== PFDN1 Prefoldin subunit 1 in Felis catus ==

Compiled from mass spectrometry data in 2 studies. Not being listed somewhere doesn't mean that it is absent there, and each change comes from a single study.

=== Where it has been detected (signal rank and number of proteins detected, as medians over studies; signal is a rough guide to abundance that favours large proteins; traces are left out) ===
• oocytes  #440 of 3200 (1 study)
• connective tissue  #810 of 1800 (1 study)
• skeletal muscle  #1200 of 2100 (1 study)